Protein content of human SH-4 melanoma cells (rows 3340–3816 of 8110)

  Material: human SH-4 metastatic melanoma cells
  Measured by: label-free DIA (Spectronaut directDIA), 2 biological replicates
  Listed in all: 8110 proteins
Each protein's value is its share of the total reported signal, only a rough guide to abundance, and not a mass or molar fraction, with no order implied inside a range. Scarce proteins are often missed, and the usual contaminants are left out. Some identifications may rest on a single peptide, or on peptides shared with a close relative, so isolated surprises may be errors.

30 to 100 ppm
gene name,description
AAGAB,Alpha- and gamma-adaptin-binding protein p34
ABCB6,ATP-binding cassette sub-family B member 6
ABCB8,Mitochondrial potassium channel ATP-binding subunit
ABHD16A,Phosphatidylserine lipase ABHD16A
ABR,Active breakpoint cluster region-related protein
ACBD5,Acyl-CoA-binding domain-containing protein 5
ACSBG1,Long-chain-fatty-acid--CoA ligase ACSBG1
ADA,Adenosine deaminase
ADCY4,Adenylate cyclase type 4
ADGRG1,Adhesion G-protein coupled receptor G1
ADPGK,ADP-dependent glucokinase
AGPAT5,1-acyl-sn-glycerol-3-phosphate acyltransferase epsilon
AKT2,RAC-beta serine/threonine-protein kinase
ALDH5A1,"Succinate-semialdehyde dehydrogenase, mitochondrial"
AMOT,Angiomotin
APOE,Apolipoprotein E
ARK2N,Protein ARK2N
ARL2BP,ADP-ribosylation factor-like protein 2-binding protein
ARMC6,Armadillo repeat-containing protein 6
ARMC8,Armadillo repeat-containing protein 8
ASF1B,Histone chaperone ASF1B
ATAD2,ATPase family AAA domain-containing protein 2
ATG9A,Autophagy-related protein 9A
ATM,Serine-protein kinase ATM
ATRAID,All-trans retinoic acid-induced differentiation factor
AVL9,Late secretory pathway protein AVL9 homolog
B4GALT7,"Beta-1,4-galactosyltransferase 7"
BBX,HMG box transcription factor BBX
BICD2,Protein bicaudal D homolog 2
BLOC1S3,Biogenesis of lysosome-related organelles complex 1 subunit 3
BMS1,Ribosome biogenesis protein BMS1 homolog
BNIP1,Vesicle transport protein SEC20
BRI3,Membrane protein BRI3
BRK1,Protein BRICK1
C19orf53,Leydig cell tumor 10 kDa protein homolog
CA8,Carbonic anhydrase-related protein
CAMK2D,Calcium/calmodulin-dependent protein kinase type II subunit delta
CAMK4,Calcium/calmodulin-dependent protein kinase type IV
CAV1,Caveolin-1
CBL,E3 ubiquitin-protein ligase CBL
CBLB,E3 ubiquitin-protein ligase CBL-B
CCDC134,Coiled-coil domain-containing protein 134
CCDC25,Coiled-coil domain-containing protein 25
CCDC93,Coiled-coil domain-containing protein 93
CCNH,Cyclin-H
CD151,CD151 antigen
CD276,CD276 antigen
CD320,CD320 antigen
CD58,Lymphocyte function-associated antigen 3
CDC26,Anaphase-promoting complex subunit CDC26
CDK2AP1/CDK2AP2,Cyclin-dependent kinase 2-associated protein 1
CDK4,Cyclin-dependent kinase 4
CENPB,Major centromere autoantigen B
CEP170B,Centrosomal protein of 170 kDa protein B
CEP41,Centrosomal protein of 41 kDa
CETN2,Centrin-2
CHD8,Chromodomain-helicase-DNA-binding protein 8
CHMP1B,Charged multivesicular body protein 1b
CHMP3,Charged multivesicular body protein 3
CIAO2A,Cytosolic iron-sulfur assembly component 2A
CIP2A,Protein CIP2A
CIT,Citron Rho-interacting kinase
CKS1B,Cyclin-dependent kinases regulatory subunit 1
CKS2,Cyclin-dependent kinases regulatory subunit 2
CLIP2,CAP-Gly domain-containing linker protein 2
CLN5,Bis(monoacylglycero)phosphate synthase CLN5
CNIH4,Protein cornichon homolog 4
CNN2,Calponin-2
CNOT2,CCR4-NOT transcription complex subunit 2
CNOT3,CCR4-NOT transcription complex subunit 3
CNOT7,CCR4-NOT transcription complex subunit 7
CNOT9,CCR4-NOT transcription complex subunit 9
COA3,"Cytochrome c oxidase assembly factor 3 homolog, mitochondrial"
COG4,Conserved oligomeric Golgi complex subunit 4
COG5,Conserved oligomeric Golgi complex subunit 5
COLEC12,Collectin-12
COMMD10,COMM domain-containing protein 10
COMMD2,COMM domain-containing protein 2
COMMD3,COMM domain-containing protein 3
COMMD4,COMM domain-containing protein 4
COMMD5,COMM domain-containing protein 5
COMMD6,COMM domain-containing protein 6
COMMD8,COMM domain-containing protein 8
COQ6,"Ubiquinone biosynthesis monooxygenase COQ6, mitochondrial"
CORO7,Coronin-7
COX16,"Cytochrome c oxidase assembly protein COX16 homolog, mitochondrial"
CPPED1,Serine/threonine-protein phosphatase CPPED1
CROCC,Rootletin
CST3,Cystatin-C
CYB5A,Cytochrome b5
DCAF1,DDB1- and CUL4-associated factor 1
DCTD,Deoxycytidylate deaminase
DDRGK1,DDRGK domain-containing protein 1
DDX10,Probable ATP-dependent RNA helicase DDX10
DDX20,Probable ATP-dependent RNA helicase DDX20
DDX41,Probable ATP-dependent RNA helicase DDX41
DDX54,ATP-dependent RNA helicase DDX54
DERPC,Decreased expression in renal and prostate cancer protein
DIAPH2,Protein diaphanous homolog 2
DIMT1,Dimethyladenosine transferase
DIP2A,Disco-interacting protein 2 homolog A
DNAJA4,DnaJ homolog subfamily A member 4
DNAJC2,DnaJ homolog subfamily C member 2
DNMT1,DNA (cytosine-5)-methyltransferase 1
DOCK10,Dedicator of cytokinesis protein 10
DPP9,Dipeptidyl peptidase 9
DRG2,Developmentally-regulated GTP-binding protein 2
DSTYK,Dual serine/threonine and tyrosine protein kinase
ECHDC3,"Enoyl-CoA hydratase domain-containing protein 3, mitochondrial"
EEFSEC,Selenocysteine-specific elongation factor
ELMO2,Engulfment and cell motility protein 2
EMC10,ER membrane protein complex subunit 10
EMC7,Endoplasmic reticulum membrane protein complex subunit 7
EMP3,Epithelial membrane protein 3
EPB41,Protein 4.1
EPN1,Epsin-1
ERCC6L,DNA excision repair protein ERCC-6-like
ERI3,ERI1 exoribonuclease 3
ETFDH,"Electron transfer flavoprotein-ubiquinone oxidoreductase, mitochondrial"
EVA1A,Protein eva-1 homolog A
EXOC3,Exocyst complex component 3
EXOC5,Exocyst complex component 5
EXOSC5,Exosome complex component RRP46
FAM20B,Glycosaminoglycan xylosylkinase
FANCI,Fanconi anemia group I protein
FBLIM1,Filamin-binding LIM protein 1
FCER1G,High affinity immunoglobulin epsilon receptor subunit gamma
FERMT2,Fermitin family homolog 2
FKBP15,FK506-binding protein 15
FLNB,Filamin-B
FMR1,Fragile X messenger ribonucleoprotein 1
FOXK2,Forkhead box protein K2
FRG1,Protein FRG1
FUNDC2,FUN14 domain-containing protein 2
FXN,"Frataxin, mitochondrial"
FYCO1,FYVE and coiled-coil domain-containing protein 1
GALK2,N-acetylgalactosamine kinase
GBE1,"1,4-alpha-glucan-branching enzyme"
GCDH,"Glutaryl-CoA dehydrogenase, mitochondrial"
GDAP1,Ganglioside-induced differentiation-associated protein 1
GDAP2,Ganglioside-induced differentiation-associated protein 2
GDPGP1,GDP-D-glucose phosphorylase 1
GID8,Glucose-induced degradation protein 8 homolog
GJB1,Gap junction beta-1 protein
GMDS,"GDP-mannose 4,6 dehydratase"
GMEB2,Glucocorticoid modulatory element-binding protein 2
GMPR2,GMP reductase 2
GNAO1,Guanine nucleotide-binding protein G(o) subunit alpha
GNB4,Guanine nucleotide-binding protein subunit beta-4
GNPNAT1,Glucosamine 6-phosphate N-acetyltransferase
GNPTAB,N-acetylglucosamine-1-phosphotransferase subunits alpha/beta
GOLGA2,Golgin subfamily A member 2
GRIPAP1,GRIP1-associated protein 1
GRK2,Beta-adrenergic receptor kinase 1
GRPEL2,"GrpE protein homolog 2, mitochondrial"
GSDME,Gasdermin-E
GSKIP,GSK3B-interacting protein
GSPT2,Eukaryotic peptide chain release factor GTP-binding subunit ERF3B
GTF2A1,Transcription initiation factor IIA subunit 1
GTF2E1,General transcription factor IIE subunit 1
GTF3C3,General transcription factor 3C polypeptide 3
H2AX,Histone H2AX
HEATR3,HEAT repeat-containing protein 3
HECTD3,E3 ubiquitin-protein ligase HECTD3
IKBIP,Inhibitor of nuclear factor kappa-B kinase-interacting protein
IKBKB,Inhibitor of nuclear factor kappa-B kinase subunit beta
IL16,Pro-interleukin-16
INTS3,Integrator complex subunit 3
IRF3,Interferon regulatory factor 3
ISY1,Pre-mRNA-splicing factor ISY1 homolog
ITCH,E3 ubiquitin-protein ligase Itchy homolog
ITGA10,Integrin alpha-10
ITM2C,Integral membrane protein 2C
ITPKB,Inositol-trisphosphate 3-kinase B
ITPRID2,Protein ITPRID2
KCMF1,E3 ubiquitin-protein ligase KCMF1
KDELR3,ER lumen protein-retaining receptor 3
KHDRBS3,"KH domain-containing, RNA-binding, signal transduction-associated protein 3"
KIF11,Kinesin-like protein KIF11
KIF2C,Kinesin-like protein KIF2C
KIFC1,Kinesin-like protein KIFC1
KRI1,Protein KRI1 homolog
LAMC1,Laminin subunit gamma-1
LANCL2,LanC-like protein 2
LCP1,Plastin-2
LEO1,RNA polymerase-associated protein LEO1
LIPA,Lysosomal acid lipase/cholesteryl ester hydrolase
LITAF,Lipopolysaccharide-induced tumor necrosis factor-alpha factor
LLGL1,Lethal(2) giant larvae protein homolog 1
LMO7,LIM domain only protein 7
LPCAT1,Lysophosphatidylcholine acyltransferase 1
LRCH3,DISP complex protein LRCH3
LSM1,U6 snRNA-associated Sm-like protein LSm1
LSM14B,Protein LSM14 homolog B
LYST,Lysosomal-trafficking regulator
LZTFL1,Leucine zipper transcription factor-like protein 1
LZTS1,Leucine zipper putative tumor suppressor 1
MAN2B1,Lysosomal alpha-mannosidase
MAOA,Amine oxidase [flavin-containing] A
MAP2K4,Dual specificity mitogen-activated protein kinase kinase 4
MAP4K4,Mitogen-activated protein kinase kinase kinase kinase 4
MAPK9,Mitogen-activated protein kinase 9
MAPRE2,Microtubule-associated protein RP/EB family member 2
MDC1,Mediator of DNA damage checkpoint protein 1
MEAF6,Chromatin modification-related protein MEAF6
MED15,Mediator of RNA polymerase II transcription subunit 15
MIA3,Transport and Golgi organization protein 1 homolog
MKRN1,E3 ubiquitin-protein ligase makorin-1
MLYCD,"Malonyl-CoA decarboxylase, mitochondrial"
MNAT1,CDK-activating kinase assembly factor MAT1
MPP2,MAGUK p55 subfamily member 2
MPV17,Mitochondrial inner membrane protein Mpv17
MRGBP,MRG/MORF4L-binding protein
MRPL10,Large ribosomal subunit protein uL10m
MRPL32,Large ribosomal subunit protein bL32m
MRPL48,Large ribosomal subunit protein mL48
MRPL57,Large ribosomal subunit protein mL63
MRPS17,Small ribosomal subunit protein uS17m
MRPS33,Small ribosomal subunit protein mS33
MRTFB,Myocardin-related transcription factor B
MSH3,DNA mismatch repair protein Msh3
MTA1,Metastasis-associated protein MTA1
MTA3,Metastasis-associated protein MTA3
MTPAP,"Poly(A) RNA polymerase, mitochondrial"
MYO1E,Unconventional myosin-Ie
MZT2B,Mitotic-spindle organizing protein 2B
NAA20,N-alpha-acetyltransferase 20
NAB2,NGFI-A-binding protein 2
NAGA,Alpha-N-acetylgalactosaminidase
NBL1,Neuroblastoma suppressor of tumorigenicity 1
NCAPG2,Condensin-2 complex subunit G2
NCDN,Neurochondrin
NCOA5,Nuclear receptor coactivator 5
NCOR2,Nuclear receptor corepressor 2
NDUFAF4,NADH dehydrogenase [ubiquinone] 1 alpha subcomplex assembly factor 4
NDUFAF7,"Protein arginine methyltransferase NDUFAF7, mitochondrial"
NDUFAF8,NADH dehydrogenase [ubiquinone] 1 alpha subcomplex assembly factor 8
NDUFV3,"NADH dehydrogenase [ubiquinone] flavoprotein 3, mitochondrial"
NELFA,Negative elongation factor A
NFKB1,Nuclear factor NF-kappa-B p105 subunit
NIBAN1,Protein Niban 1
NIP7,60S ribosome subunit biogenesis protein NIP7 homolog
NIPSNAP3A,Protein NipSnap homolog 3A
NKRF,NF-kappa-B-repressing factor
NMI,N-myc-interactor
NOA1,Nitric oxide-associated protein 1
NOP14,Nucleolar protein 14
NR2C2AP,Nuclear receptor 2C2-associated protein
NRF1,Nuclear respiratory factor 1
NRGN,Neurogranin
NT5C2,Cytosolic purine 5'-nucleotidase
NT5C3A,Cytosolic 5'-nucleotidase 3A
NUBPL,Iron-sulfur cluster transfer protein NUBPL
OPA3,Optic atrophy 3 protein
ORC3,Origin recognition complex subunit 3
OSBPL8,Oxysterol-binding protein-related protein 8
OSGEPL1,"tRNA N6-adenosine threonylcarbamoyltransferase, mitochondrial"
OTUD7B,OTU domain-containing protein 7B
P3H2,Prolyl 3-hydroxylase 2
PACS1,Phosphofurin acidic cluster sorting protein 1
PAGR1,PAXIP1-associated glutamate-rich protein 1
PALLD,Palladin
PARVA,Alpha-parvin
PCYOX1L,Prenylcysteine oxidase 1-like
PDCD2L,Programmed cell death protein 2-like
PDF,"Peptide deformylase, mitochondrial"
PDLIM2,PDZ and LIM domain protein 2
PDPR,"Pyruvate dehydrogenase phosphatase regulatory subunit, mitochondrial"
PEF1,Peflin
PELO,Protein pelota homolog
PEX11B,Peroxisomal membrane protein 11B
PFKFB3,"6-phosphofructo-2-kinase/fructose-2,6-bisphosphatase 3"
PHLDB2,Pleckstrin homology-like domain family B member 2
PHPT1,14 kDa phosphohistidine phosphatase
PIGS,GPI-anchor transamidase component PIGS
PIGU,GPI-anchor transamidase component PIGU
PIH1D1,PIH1 domain-containing protein 1
PIK3C3,Phosphatidylinositol 3-kinase catalytic subunit type 3
PIK3R1,Phosphatidylinositol 3-kinase regulatory subunit alpha
PIK3R4,Phosphoinositide 3-kinase regulatory subunit 4
PIP4P2,"Type 2 phosphatidylinositol 4,5-bisphosphate 4-phosphatase"
PKN1,Serine/threonine-protein kinase N1
PLD3,5'-3' exonuclease PLD3
PLPP2,Phospholipid phosphatase 2
PLRG1,Pleiotropic regulator 1
PLXNA2,Plexin-A2
POLA1,DNA polymerase alpha catalytic subunit
POLA2,DNA polymerase alpha subunit B
POLD2,DNA polymerase delta subunit 2
POLR1D,DNA-directed RNA polymerases I and III subunit RPAC2
POLRMT,"DNA-directed RNA polymerase, mitochondrial"
POMP,Proteasome maturation protein
POP5,Ribonuclease P/MRP protein subunit POP5
POP7,Ribonuclease P protein subunit p20
POU2F1,"POU domain, class 2, transcription factor 1"
PPIC,Peptidyl-prolyl cis-trans isomerase C
PPIP5K2,Inositol hexakisphosphate and diphosphoinositol-pentakisphosphate kinase 2
PPP1R11,E3 ubiquitin-protein ligase PPP1R11
PPP2R5C,Serine/threonine-protein phosphatase 2A 56 kDa regulatory subunit gamma isoform
PPP3R1,Calcineurin subunit B type 1
PPP4R1,Serine/threonine-protein phosphatase 4 regulatory subunit 1
PPP4R2,Serine/threonine-protein phosphatase 4 regulatory subunit 2
PPP4R3A,Serine/threonine-protein phosphatase 4 regulatory subunit 3A
PPT2,Lysosomal thioesterase PPT2
PRCC,Proline-rich protein PRCC
PRIM1,DNA primase small subunit
PRKAR2A,cAMP-dependent protein kinase type II-alpha regulatory subunit
PRPF3,U4/U6 small nuclear ribonucleoprotein Prp3
PSEN2,Presenilin-2
PTBP3,Polypyrimidine tract-binding protein 3
PTP4A1,Protein tyrosine phosphatase type IVA 1
PTPN9,Tyrosine-protein phosphatase non-receptor type 9
PTPRJ,Receptor-type tyrosine-protein phosphatase eta
PTTG1,Securin
PTTG1IP,Pituitary tumor-transforming gene 1 protein-interacting protein
QSOX2,Sulfhydryl oxidase 2
RAB22A,Ras-related protein Rab-22A
RAB23,Ras-related protein Rab-23
RABGAP1,Rab GTPase-activating protein 1
RABGGTB,Geranylgeranyl transferase type-2 subunit beta
RAF1,RAF proto-oncogene serine/threonine-protein kinase
RANBP9,Ran-binding protein 9
RAP1A,Ras-related protein Rap-1A
RASA1,Ras GTPase-activating protein 1
RBFOX2,RNA binding protein fox-1 homolog 2
RBM28,RNA-binding protein 28
RBM7,RNA-binding protein 7
RBMS3,"RNA-binding motif, single-stranded-interacting protein 3"
RDH14,Retinol dehydrogenase 14
RETSAT,"All-trans-retinol 13,14-reductase"
RHOT1,Mitochondrial Rho GTPase 1
RIOK1,Serine/threonine-protein kinase RIO1
RNF14,E3 ubiquitin-protein ligase RNF14
RNF170,E3 ubiquitin-protein ligase RNF170
RNF25,E3 ubiquitin-protein ligase RNF25
RPIA,Ribose-5-phosphate isomerase
RPL22L1,Ribosomal protein eL22-like
RPL37,Large ribosomal subunit protein eL37
RPL7L1,Ribosomal protein uL30-like
RPP40,Ribonuclease P protein subunit p40
RPRD2,Regulation of nuclear pre-mRNA domain-containing protein 2
RRM2B,Ribonucleoside-diphosphate reductase subunit M2 B
RSL24D1,Probable ribosome biogenesis protein RLP24
RTN3,Reticulon-3
RWDD1,RWD domain-containing protein 1
S100A16,Protein S100-A16
SCOC,Short coiled-coil protein
SDHAF2,"Succinate dehydrogenase assembly factor 2, mitochondrial"
SDHAF3,"Succinate dehydrogenase assembly factor 3, mitochondrial"
SDHC,"Succinate dehydrogenase cytochrome b560 subunit, mitochondrial"
SDHD,"Succinate dehydrogenase [ubiquinone] cytochrome b small subunit, mitochondrial"
SEC11C,Signal peptidase complex catalytic subunit SEC11C
SFT2D3,Vesicle transport protein SFT2C
SGPL1,Sphingosine-1-phosphate lyase 1
SH3BP4,SH3 domain-binding protein 4
SH3PXD2B,SH3 and PX domain-containing protein 2B
SHTN1,Shootin-1
SLAIN2,SLAIN motif-containing protein 2
SLC25A15,Mitochondrial ornithine transporter 1
SLC25A20,Mitochondrial carnitine/acylcarnitine carrier protein
SLC27A4,Long-chain fatty acid transport protein 4
SLC30A7,Zinc transporter 7
SLC37A4,Glucose-6-phosphate exchanger SLC37A4
SLC38A1,Sodium-coupled neutral amino acid symporter 1
SLC39A3,Zinc transporter ZIP3
SLC4A1AP,Kanadaptin
SMARCB1,SWI/SNF-related matrix-associated actin-dependent regulator of chromatin subfamily B member 1
SMARCD2,SWI/SNF-related matrix-associated actin-dependent regulator of chromatin subfamily D member 2
SMARCD3,SWI/SNF-related matrix-associated actin-dependent regulator of chromatin subfamily D member 3
SMPD1,Sphingomyelin phosphodiesterase
SNAPC4,snRNA-activating protein complex subunit 4
SNRPB2,U2 small nuclear ribonucleoprotein B''
SNTB2,Beta-2-syntrophin
SP100,Nuclear autoantigen Sp-100
SPATA20,Spermatogenesis-associated protein 20
SPATS2L,SPATS2-like protein
SPG7,Mitochondrial inner membrane m-AAA protease component paraplegin
SPRY1,Protein sprouty homolog 1
SPTLC2,Serine palmitoyltransferase 2
SRP19,Signal recognition particle 19 kDa protein
SRSF4,Serine/arginine-rich splicing factor 4
SSU72,RNA polymerase II subunit A C-terminal domain phosphatase SSU72
ST3GAL1,"CMP-N-acetylneuraminate-beta-galactosamide-alpha-2,3-sialyltransferase 1"
ST6GALNAC3,"Alpha-N-acetylgalactosaminide alpha-2,6-sialyltransferase 3"
STIM1,Stromal interaction molecule 1
STING1,Stimulator of interferon genes protein
STX10,Syntaxin-10
STX12,Syntaxin-12
STX8,Syntaxin-8
STXBP2,Syntaxin-binding protein 2
STXBP3,Syntaxin-binding protein 3
SUN2,SUN domain-containing protein 2
SVIL,Supervillin
SVIP,Small VCP/p97-interacting protein
SYNM,Synemin
TACC3,Transforming acidic coiled-coil-containing protein 3
TAF7,Transcription initiation factor TFIID subunit 7
TANC1,Protein TANC1
TANC2,Protein TANC2
TAOK1,Serine/threonine-protein kinase TAO1
TAP1,Antigen peptide transporter 1
TBC1D13,TBC1 domain family member 13
TBC1D23,TBC1 domain family member 23
TCAF1,TRPM8 channel-associated factor 1
TDRKH,Tudor and KH domain-containing protein
TENM1,Teneurin-1
TES,Testin
TFIP11,Tuftelin-interacting protein 11
TIMM22,Mitochondrial import inner membrane translocase subunit Tim22
TIMP1,Metalloproteinase inhibitor 1
TIMP2,Metalloproteinase inhibitor 2
TM9SF1,Transmembrane 9 superfamily member 1
TMBIM6,Bax inhibitor 1
TMED8,Protein TMED8
TMEM106C,Transmembrane protein 106C
TMEM179B,Transmembrane protein 179B
TMEM205,Transmembrane protein 205
TMEM237,Transmembrane protein 237
TMEM245,Transmembrane protein 245
TMEM41A,Transmembrane protein 41A
TMEM63B,Mechanosensitive cation channel TMEM63B
TMEM87B,Transmembrane protein 87B
TMX4,Thioredoxin-related transmembrane protein 4
TOE1,Target of EGR1 protein 1
TOP2A,DNA topoisomerase 2-alpha
TP53BP2,Apoptosis-stimulating of p53 protein 2
TPPP3,Tubulin polymerization-promoting protein family member 3
TRAM1,Translocating chain-associated membrane protein 1
TRAPPC5,Trafficking protein particle complex subunit 5
TRIP10,Cdc42-interacting protein 4
TRIP12,E3 ubiquitin-protein ligase TRIP12
TRMT1,tRNA (guanine(26)-N(2))-dimethyltransferase
TRMT5,tRNA (guanine(37)-N(1))-methyltransferase
TSC22D2,TSC22 domain family protein 2
TSEN34,tRNA-splicing endonuclease subunit Sen34
TSPAN4,Tetraspanin-4
TTC4,Tetratricopeptide repeat protein 4
TUBGCP2,Gamma-tubulin complex component 2
TUBGCP3,Gamma-tubulin complex component 3
TXLNG,Gamma-taxilin
TXNL4A,Thioredoxin-like protein 4A
TYMS,Thymidylate synthase
UBE2A,Ubiquitin-conjugating enzyme E2 A
UBE2G1,Ubiquitin-conjugating enzyme E2 G1
UBE2G2,Ubiquitin-conjugating enzyme E2 G2
UFL1,E3 UFM1-protein ligase 1
UFSP2,Ufm1-specific protease 2
UHRF1,E3 ubiquitin-protein ligase UHRF1
UQCC5,Ubiquinol-cytochrome c reductase complex assembly factor 5
UQCR11,Cytochrome b-c1 complex subunit 10
USP15,Ubiquitin carboxyl-terminal hydrolase 15
USP24,Ubiquitin carboxyl-terminal hydrolase 24
USP47,Ubiquitin carboxyl-terminal hydrolase 47
USP48,Ubiquitin carboxyl-terminal hydrolase 48
USP8,Ubiquitin carboxyl-terminal hydrolase 8
UTP3,Something about silencing protein 10
VARS2,"Valine--tRNA ligase, mitochondrial"
VCPIP1,Deubiquitinating protein VCPIP1
VPS18,Vacuolar protein sorting-associated protein 18 homolog
VPS26C,Vacuolar protein sorting-associated protein 26C
VPS51,Vacuolar protein sorting-associated protein 51 homolog
WARS2,"Tryptophan--tRNA ligase, mitochondrial"
WDR55,WD repeat-containing protein 55
WDR74,WD repeat-containing protein 74
WDR91,WD repeat-containing protein 91
WRNIP1,ATPase WRNIP1
YIPF5,Protein YIPF5
YIPF6,Protein YIPF6
YKT6,Synaptobrevin homolog YKT6
YTHDC1,YTH domain-containing protein 1
ZBTB8OS,Protein archease
ZC3H4,Zinc finger CCCH domain-containing protein 4
ZC3H7B,Zinc finger CCCH domain-containing protein 7B
ZFAND6,AN1-type zinc finger protein 6
ZNF148,Zinc finger protein 148
ZNF598,E3 ubiquitin-protein ligase ZNF598
ZW10,Centromere/kinetochore protein zw10 homolog